# FKBP1A (peptidylprolyl isomerase), Gallus gallus

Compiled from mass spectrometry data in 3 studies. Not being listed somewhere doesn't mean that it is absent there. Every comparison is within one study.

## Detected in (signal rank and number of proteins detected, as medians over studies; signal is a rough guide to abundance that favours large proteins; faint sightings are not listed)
brain: rank 500 of 6300 (1 study)
DT40 cells: rank 560 of 4100 (1 study)
liver: rank 800 of 5300 (1 study)

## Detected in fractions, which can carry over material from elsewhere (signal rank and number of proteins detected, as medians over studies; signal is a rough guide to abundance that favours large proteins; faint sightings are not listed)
DT40 cells, chromatin: rank 1400 of 5700 (1 study)